**Protein composition of well-watered B73 maize leaves after RuBisCO depletion (1 to 260 of 2085)**

Leaves of the maize inbred B73 were harvested from well-watered plants about 25 days after sowing, grown in a controlled chamber. Soluble proteins were extracted, and RuBisCO, the dominant leaf protein, was removed before label-free mass spectrometry so that less abundant proteins could be seen. B73 is the maize reference inbred and is sensitive to drought.

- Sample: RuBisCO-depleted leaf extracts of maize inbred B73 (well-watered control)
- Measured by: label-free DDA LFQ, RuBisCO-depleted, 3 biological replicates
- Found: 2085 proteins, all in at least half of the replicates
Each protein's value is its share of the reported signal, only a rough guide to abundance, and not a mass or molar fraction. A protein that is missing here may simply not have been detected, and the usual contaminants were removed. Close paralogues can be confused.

1. PEP1 Phosphoenolpyruvate carboxylase 1 | 6.2%
2. ZEAMMB73_Zm00001d036535 Oxygen evolving complex 33kDa subunit | 5.1%
3. ZEAMMB73_Zm00001d038579 Phosphoglycerate kinase | 3.3%
4. PSBQ1 Oxygen-evolving enhancer protein 3-1, chloroplastic | 2.7%
5. ZEAMMB73_Zm00001d038163 Pyruvate orthophosphate dikinase1 | 2%
6. LOC542290 Glyceraldehyde-3-phosphate dehydrogenase | 1.9%
7. LOC100272927 Soluble inorganic pyrophosphatase 6 chloroplastic | 1.8%
8. ZEAMMB73_Zm00001d045451 Transketolase, chloroplastic | 1.6%
9. ZEAMMB73_Zm00001d037873 Elongation factor 1-alpha | 1.5%
10. atpB ATP synthase subunit beta, chloroplastic | 1.5%
11. ZEAMMB73_Zm00001d049641 Glyceraldehyde-3-phosphate dehydrogenase | 1.3%
12. GAPA Glyceraldehyde-3-phosphate dehydrogenase A, chloroplastic | 1.2%
13. atpA ATP synthase subunit alpha, chloroplastic | 1.1%
14. ZEAMMB73_Zm00001d018810 Glycolate oxidase1 | 1%
15. RCA1 Ribulose bisphosphate carboxylase/oxygenase activase, chloroplastic | 1%
16. LOX10 Lipoxygenase | 0.96%
17. C0P5Y3 5-methyltetrahydropteroyltriglutamate--homocysteine methyltransferase 1 | 0.95%
18. LOC107648855 Oxygen-evolving enhancer protein 2-1 chloroplastic | 0.92%
19. LOC100274579 Phosphoglycerate kinase | 0.88%
20. ZEAMMB73_Zm00001d018779 Oxygen-evolving enhancer protein 2-1 chloroplastic | 0.84%
21. ZEAMMB73_Zm00001d035034 Adenylate kinase1 | 0.84%
22. B4F989 Actin-7 | 0.77%
23. LOC103629356 Plastocyanin | 0.67%
24. B4FAQ9 DREPP4 protein | 0.62%
25. LOC100191222 Triosephosphate isomerase | 0.57%
26. B4FAD9 UTP--glucose-1-phosphate uridylyltransferase | 0.55%
27. ZEAMMB73_Zm00001d031899 Malate dehydrogenase [NADP], chloroplastic | 0.54%
28. A0A1D6NFC1 ATP synthase subunit beta | 0.48%
29. LOC100283690 Peroxiredoxin Q chloroplastic | 0.48%
30. LOC100136885 Superoxide dismutase | 0.47%
31. ZEAMMB73_Zm00001d041119 Heat shock 70 kDa protein 6 chloroplastic | 0.46%
32. L-FNRII Ferredoxin--NADP reductase, chloroplastic | 0.45%
33. LOC100282643 Ferredoxin--NADP reductase, chloroplastic | 0.45%
34. A0A1X7YHV0 Malic enzyme | 0.45%
35. LOC100273196 Fructose-bisphosphate aldolase | 0.44%
36. C0P530 Chaperonin 60 subunit beta 2 chloroplastic | 0.44%
37. A0A1X7YIM9 Uncharacterized protein | 0.44%
38. CYP Peptidyl-prolyl cis-trans isomerase | 0.43%
39. TRM1 Thioredoxin M-type, chloroplastic | 0.42%
40. ZEAMMB73_Zm00001d014564 Oxygen-evolving enhancer protein 1-1 chloroplastic | 0.42%
41. GAPC2 Glyceraldehyde-3-phosphate dehydrogenase 2, cytosolic | 0.41%
42. ZEAMMB73_Zm00001d044099 Carbonic anhydrase1 | 0.41%
43. LOC103640891 Photosystem I reaction center subunit N | 0.4%
44. GLU2 4-hydroxy-7-methoxy-3-oxo-3,4-dihydro-2H-1,4-benzoxazin-2-yl glucoside beta-D-glucosidase 2, chloroplastic | 0.39%
45. ZEAMMB73_Zm00001d018386 Aspartate aminotransferase chloroplastic | 0.38%
46. LOC100279822 S-adenosylmethionine synthase | 0.37%
47. A0A1D6DVH6 Lipoxygenase | 0.37%
48. A0A1D6KE29 Heat shock protein 70 | 0.37%
49. glp1 Germin-like protein1 | 0.36%
50. COMT Caffeic acid 3-O-methyltransferase | 0.36%
51. Q9SLZ0 Phosphoenolpyruvate carboxykinase (ATP) | 0.35%
52. ZEAMMB73_Zm00001d045431 Enolase 1 | 0.34%
53. C0PFV4 Chaperone protein ClpC1 chloroplastic | 0.34%
54. ZEAMMB73_Zm00001d046682 Peroxiredoxin-5 | 0.34%
55. MDHC_0 Malate dehydrogenase, cytoplasmic | 0.34%
56. LOC100274264 Malate dehydrogenase | 0.33%
57. SUS1 Sucrose synthase 2 | 0.33%
58. LOC100283194 Elongation factor Tu | 0.32%
59. ZEAMMB73_Zm00001d042840 Sedoheptulose-17-bisphosphatase chloroplastic | 0.31%
60. LOC100278648 Nodulin-related protein 1 | 0.31%
61. LOC100194054 Thylakoid lumenal 17.4 kDa protein chloroplastic | 0.3%
62. ZEAMMB73_Zm00001d033591 Heat shock 70 kDa protein 6 chloroplastic | 0.3%
63. ZEAMMB73_Zm00001d044925 CP12-1 | 0.29%
64. atp1-a2 ATP synthase subunit alpha | 0.29%
65. C0HHU2 23-bisphosphoglycerate-independent phosphoglycerate mutase 1 | 0.28%
66. FRK2 Fructokinase-2 | 0.28%
67. ZEAMMB73_Zm00001d013428 Phosphoglucomutase, cytoplasmic 1 | 0.27%
68. LOC100194029 NAD(P)-binding Rossmann-fold superfamily protein | 0.26%
69. ZEAMMB73_Zm00001d035761 Peptidyl-prolyl cis-trans isomerase | 0.26%
70. ZEAMMB73_Zm00001d028562 Fructose-1,6-bisphosphatase | 0.26%
71. LOC100194135 Natterin-4 | 0.26%
72. B6T8U7 Chaperonin | 0.26%
73. POD1 APx1-Cytosolic Ascorbate Peroxidase | 0.26%
74. LOC100383193 Protein plastid transcriptionally active 16 chloroplastic | 0.24%
75. C0HHC4 Nucleoside diphosphate kinase | 0.24%
76. ZEAMMB73_Zm00001d030346 Hsp20/alpha crystallin family protein | 0.24%
77. B8A046 Phenylalanine ammonia-lyase | 0.24%
78. LOC100283327 Photosystem I reaction center subunit IV A | 0.23%
79. ZEAMMB73_Zm00001d018936 Putative ribose-5-phosphate isomerase 3 chloroplastic | 0.23%
80. B4F848 20 kDa chaperonin chloroplastic | 0.23%
81. B6SZT9 Chlorophyll a-b binding protein, chloroplastic | 0.22%
82. CYP38 Peptidyl-prolyl cis-trans isomerase | 0.22%
83. ZEAMMB73_Zm00001d049694 Ribosome-recycling factor chloroplastic | 0.22%
84. LOS1_1 Elongation factor 2 | 0.22%
85. GST3 Glutathione S-transferase 3 | 0.21%
86. LOC100283392 Peroxiredoxin-2B | 0.21%
87. ZEAMMB73_Zm00001d024518 Acyl-CoA-binding protein1 | 0.21%
88. ZEAMMB73_Zm00001d018370 Leucine aminopeptidase 2 chloroplastic | 0.21%
89. B4FAG0 dTDP-glucose dehydratase homolog csu219 | 0.2%
90. B4FX16 Macrophage migration inhibitory factor | 0.2%
91. LOC100283627 DREPP2 protein | 0.2%
92. LOC100282043 Photosystem II repair protein PSB27-H1 chloroplastic | 0.2%
93. B4FRC8 FAD/NAD(P)-binding oxidoreductase | 0.2%
94. GAPC3 Glyceraldehyde-3-phosphate dehydrogenase 3, cytosolic | 0.2%
95. LOC100282845 Phosphoribulokinase | 0.19%
96. GLN5 Glutamine synthetase root isozyme 4 | 0.18%
97. ENO2 Enolase 2 | 0.18%
98. LOC541829 Glutathione transferase11 | 0.18%
99. ZEAMMB73_Zm00001d014673 Eucaryotic initiation factor4 | 0.18%
100. ZEAMMB73_Zm00001d034543 Photosystem I reaction center subunit II | 0.18%
101. B4FR08 Cysteine synthase | 0.18%
102. ZEAMMB73_Zm00001d016691 Copper transport protein CCH | 0.17%
103. B4FS17 Thylakoid lumenal 29 kDa protein chloroplastic | 0.17%
104. GRF2 14-3-3-like protein GF14-12 | 0.17%
105. ZEAMMB73_Zm00001d038547 Glutamate-1-semialdehyde 21-aminomutase 2 chloroplastic | 0.17%
106. ZEAMMB73_Zm00001d039865 Triosephosphate isomerase, cytosolic | 0.17%
107. ZEAMMB73_Zm00001d049234 Serine hydroxymethyltransferase | 0.17%
108. MPAO1 Polyamine oxidase 1 | 0.16%
109. ZEAMMB73_Zm00001d012675 Glutathione S-transferase 1 | 0.16%
110. B4FT31 Dehydroascorbate reductase like1 | 0.16%
111. LOC100501585 Monodehydroascorbate reductase homolog1 | 0.16%
112. LOC100273297 Glutathione peroxidase | 0.15%
113. C0PHR4 Adenosylhomocysteinase | 0.15%
114. ZEAMMB73_Zm00001d022546 EF-hand domain-containing protein | 0.15%
115. CHIA Endochitinase A | 0.15%
116. ZEAMMB73_Zm00001d046184 Peroxidase | 0.14%
117. B6UF55 5-methyltetrahydropteroyltriglutamate--homocysteine methyltransferase | 0.14%
118. ZEAMMB73_Zm00001d034705 Uncharacterized protein | 0.14%
119. B4G031 Ascorbate peroxidase2 | 0.14%
120. rbcL Ribulose bisphosphate carboxylase large chain | 0.14%
121. RPS8 Small ribosomal subunit protein eS8 | 0.14%
122. B4G1B0 Remorin family protein | 0.14%
123. B6TRL2 Brain acid soluble protein 1 | 0.14%
124. B4FTF8 Glutathione S-transferase | 0.14%
125. At2g37660_0 NAD-dependent epimerase/dehydratase | 0.14%
126. SBP1 Herbicide safener binding protein | 0.14%
127. UPTG Probable UDP-arabinopyranose mutase 1 | 0.13%
128. B4FMJ0 ADP-ribosylation factor 1 | 0.13%
129. TCTP Translationally-controlled tumor protein homolog | 0.13%
130. B6TS21 Succinate--CoA ligase | 0.13%
131. P80608 Cysteine synthase | 0.13%
132. P08440 Fructose-bisphosphate aldolase, cytoplasmic isozyme | 0.13%
133. B6SHW9 Putative ubiquitin family protein | 0.13%
134. LOC100279549 UDP-glucose 6-dehydrogenase | 0.13%
135. GSTF8_3 Glutathione S-transferase 6 | 0.12%
136. ndpk1 Nucleoside diphosphate kinase 1 | 0.12%
137. LOC100283751 Thylakoid lumenal 16.5 kDa protein chloroplastic | 0.12%
138. LOC100281199 Chloroplast oxygen-evolving complex/thylakoid lumenal 25.6kDa protein | 0.12%
139. PRO5/PRO4 Profilin-5 | 0.12%
140. LOC541831 Glutathione S-transferase GST 13 | 0.12%
141. LOC541699 6-phosphogluconate dehydrogenase, decarboxylating | 0.12%
142. ZEAMMB73_Zm00001d042282 Aldolase-type TIM barrel family protein | 0.12%
143. ZEAMMB73_Zm00001d046940 Peptidylprolyl isomerase | 0.12%
144. RUBA_0 RuBisCO large subunit-binding protein subunit alpha | 0.12%
145. B4FZN2 NAD(P)-linked oxidoreductase superfamily protein | 0.12%
146. SODCC.1 Superoxide dismutase [Cu-Zn] 2 | 0.11%
147. ZEAMMB73_Zm00001d007824 60S ribosomal protein L4-1 | 0.11%
148. A0A1D6GMN6 Heat shock 70 kDa protein | 0.11%
149. ZEAMMB73_Zm00001d010871 Thioredoxin F2 chloroplastic | 0.11%
150. ZEAMMB73_Zm00001d004342 Natterin-4 | 0.11%
151. LOC103629543 Photosystem II1 | 0.11%
152. LOC542320 Chlorophyll a-b binding protein, chloroplastic | 0.11%
153. A0A1D6GFP8 40S ribosomal protein S18 | 0.11%
154. ZEAMMB73_Zm00001d010672 Metacaspase type II | 0.11%
155. C4J639 Cysteine protease 1 | 0.11%
156. A0A1D6F5U0 Alpha-mannosidase | 0.11%
157. RBCS Ribulose bisphosphate carboxylase small subunit, chloroplastic | 0.11%
158. PSAN Photosystem I reaction center subunit N, chloroplastic | 0.11%, found in 2 of 3
159. K7U6M0 NAD(P)-binding Rossmann-fold superfamily protein | 0.1%
160. A5GZ73 Glucose-1-phosphate adenylyltransferase | 0.1%
161. PDI Protein disulfide-isomerase | 0.1%
162. BX9 DIMBOA UDP-glucosyltransferase BX9 | 0.1%
163. A0A1D6MSE3 Dihydrolipoyl dehydrogenase | 0.1%
164. ZEAMMB73_Zm00001d021620 ATP synthase subunit gamma, chloroplastic | 0.1%
165. A0A1D6K4M8 Non-specific lipid transfer protein-like 1 | 0.1%
166. A0A1D6P3C9 Fructose-bisphosphate aldolase 7 cytosolic | 0.1%
167. LOC100381341 NADPH-protochlorophyllide oxidoreductase | 0.098%
168. LOC100217217 2-Cys peroxiredoxin BAS1 chloroplastic | 0.098%
169. ZEAMMB73_Zm00001d024245 Glyoxylase1 | 0.097%
170. LOC100192462 Aspartyl protease AED3 | 0.096%
171. ZEAMMB73_Zm00001d034790 40S ribosomal protein S4 | 0.096%
172. ZEAMMB73_Zm00001d012607 NAD(P)H dehydrogenase (Quinone) FQR1 | 0.095%
173. ZmGR1b Cortical cell-delineating protein | 0.094%
174. ZEAMMB73_Zm00001d011487 Isocitrate dehydrogenase | 0.093%
175. ZEAMMB73_Zm00001d042050 Protein RETICULATA-RELATED 4 chloroplastic | 0.093%
176. ZEAMMB73_Zm00001d023699 Glycine cleavage system H protein | 0.092%
177. B4G1P4 GTP-binding nuclear protein | 0.091%
178. PHI1 Glucose-6-phosphate isomerase, cytosolic | 0.09%
179. ZEAMMB73_Zm00001d053684 Citrate synthase | 0.089%
180. HrBP1 Harpin binding protein 1 | 0.089%
181. LOC100283974 40S ribosomal protein S2 | 0.088%
182. ZEAMMB73_Zm00001d019518 Photosystem I reaction center subunit IV A | 0.088%
183. ZEAMMB73_Zm00001d034865 Pentatricopeptide repeat-containing protein mitochondrial | 0.087%
184. PER42 Peroxidase 42 | 0.087%
185. C0P5M6 Nucleoid-associated protein chloroplastic | 0.087%
186. ZEAMMB73_Zm00001d042727 Fructose-16-bisphosphatase cytosolic | 0.086%
187. ZEAMMB73_Zm00001d028692 Glutathione S-transferase L2 chloroplastic | 0.086%
188. B6T4J1 50S ribosomal protein L6 chloroplastic | 0.086%
189. A0A1X7YDI6 Uncharacterized protein | 0.085%
190. ADF3 Actin-depolymerizing factor 3 | 0.085%
191. LOC100285843 6-phosphogluconolactonase | 0.084%
192. ZEAMMB73_Zm00001d009638 Ketol-acid reductoisomerase | 0.082%
193. LOC100192102 GDP-mannose 35-epimerase | 0.082%
194. LOC100273354 Cytochrome b6-f complex iron-sulfur subunit | 0.082%
195. ZEAMMB73_Zm00001d034241 Malate dehydrogenase | 0.082%
196. K7VAE7 HB transcription factor | 0.08%
197. ZEAMMB73_Zm00001d017271 Adenosine kinase 2 | 0.08%
198. ZEAMMB73_Zm00001d005276 Polyadenylate-binding protein | 0.08%
199. ZEAMMB73_Zm00001d035901 60S ribosomal protein L9-1 | 0.079%
200. LOC100282049 Thylakoid lumenal 19 kDa protein | 0.079%
201. LOC103643291 14-3-3-like protein | 0.078%
202. LOC542126 Photosystem II subunit PsbS1 | 0.078%
203. ZEAMMB73_Zm00001d015366 Porphobilinogen deaminase chloroplastic | 0.078%
204. ZEAMMB73_Zm00001d016185 Peroxidase | 0.077%
205. ZEAMMB73_Zm00001d005392 Lecithin-cholesterol acyltransferase-like 1 | 0.076%
206. L-FNRI Ferredoxin--NADP reductase, chloroplastic | 0.076%
207. LOC100273479 Peroxidase | 0.076%
208. K7TT73 40S ribosomal protein S3-1 | 0.075%
209. LOC100283907 Ribosomal protein | 0.074%
210. LOC542304 Abscisic acid stress ripening1 | 0.073%
211. B6UHJ4 Elongation factor 1-alpha | 0.073%
212. A0A1D6NP54 RNA binding (RRM/RBD/RNP motifs) family protein | 0.073%
213. LOC100282887 Peptidyl-prolyl cis-trans isomerase | 0.073%
214. ZEAMMB73_Zm00001d024952 Aconitate hydratase | 0.073%
215. B4G0Q9 Abscisic acid stress ripening2 | 0.072%
216. ZEAMMB73_Zm00001d019034 Thioredoxin | 0.072%
217. A0A1D6MMA1 Bowman-Birk type wound-induced proteinase inhibitor WIP1 | 0.071%
218. A0A1D6L8I1 DUF642 domain-containing protein | 0.071%
219. ZEAMMB73_Zm00001d035212 Chloroplast stem-loop binding protein of 41 kDa b chloroplastic | 0.071%
220. LOC100284837 Quinone oxidoreductase-like protein At1g23740 | 0.07%
221. CAB1 Chlorophyll a-b binding protein 1, chloroplastic | 0.07%
222. LOC103641883 Elongation factor G, chloroplastic | 0.069%
223. B6T398 Putative plastid-lipid-associated protein 13 chloroplastic | 0.069%
224. ZEAMMB73_Zm00001d033666 Putative plastid-lipid-associated protein 4 chloroplastic | 0.069%
225. CCP2 Cysteine proteinase 2 | 0.069%
226. GLGS Glucose-1-phosphate adenylyltransferase | 0.069%
227. GDH1 Glutamate dehydrogenase | 0.068%
228. A0A1D6IJ76 Glyceraldehyde-3-phosphate dehydrogenase A | 0.068%
229. LOC100284001 Chlorophyll a-b binding protein, chloroplastic | 0.067%
230. LOC100193695 Ketol-acid reductoisomerase | 0.067%
231. B4FRQ1 Ribulose-phosphate 3-epimerase | 0.067%
232. LOC100283878 Actin-7 | 0.066%
233. LOC100282707 Phosphoribosylaminoimidazole-succinocarboxamide synthase | 0.066%
234. ZEAMMB73_Zm00001d046786 Chlorophyll a-b binding protein, chloroplastic | 0.065%
235. B4FR90 Hyaluronan / mRNA binding family | 0.065%
236. B6SRI3 Photosystem I reaction center subunit III | 0.065%
237. SODA.4/SODA.1/SODA.2 Superoxide dismutase [Mn] 3.1, mitochondrial | 0.065%
238. ZEAMMB73_Zm00001d035094 40S ribosomal protein S13-1 | 0.065%
239. B4FC92 Nuclear transport factor 2 | 0.064%
240. C0PD27 Isocitrate dehydrogenase | 0.063%
241. adh1F Cystathionine beta synthase domain protein1 | 0.063%
242. B4FBK8 3-ketoacyl-CoA thiolase 2 peroxisomal | 0.063%
243. LOC100284078 Plastid-lipid-associated protein 2 | 0.063%
244. ZEAMMB73_Zm00001d031379 Serine--glyoxylate aminotransferase | 0.063%
245. P30792 2,3-bisphosphoglycerate-independent phosphoglycerate mutase | 0.063%
246. LOC100284817 Phosphoserine aminotransferase | 0.062%
247. C0PB44 LL-diaminopimelate aminotransferase chloroplastic | 0.062%
248. ZEAMMB73_Zm00001d037018 DUF538 family protein | 0.062%
249. ZEAMMB73_Zm00001d017330 ATP-dependent Clp protease proteolytic subunit | 0.062%
250. LOC100282980 Plastid-specific 30S ribosomal protein 2 | 0.061%
251. TUBB6 Tubulin beta-6 chain | 0.061%
252. A0A1D6PUL7 Aconitate hydratase | 0.061%
253. MOD1 NADP-dependent malic enzyme, chloroplastic | 0.061%
254. A0A1D6N4Z9 Membrane-associated protein VIPP1 chloroplastic | 0.06%
255. ZEAMMB73_Zm00001d024314 Putative cinnamyl-alcohol dehydrogenase family protein | 0.06%
256. B6SK03 Ubiquitin-conjugating enzyme E2 variant 1C | 0.06%
257. LOC100276755 Stress-response A/B barrel domain-containing protein UP3 | 0.059%
258. LOC100284040 Elongation factor Tu | 0.059%
259. ZEAMMB73_Zm00001d028998 Hydroxyproline-rich glycoprotein family protein | 0.059%
260. LOC103639054 40S ribosomal protein S19-3 | 0.059%

Phosphoenolpyruvate carboxylase and pyruvate orthophosphate dikinase, enzymes of C4 photosynthesis, lead the list. Oxygen-evolving complex proteins of photosystem II and Calvin cycle enzymes such as phosphoglycerate kinase, GAPDH and transketolase follow closely. NADP-malate dehydrogenase, malic enzyme, PEP carboxykinase and carbonic anhydrase rank lower. RuBisCO itself ranks far lower than in an untreated leaf because it was deliberately depleted, and the extraction favours soluble over membrane proteins.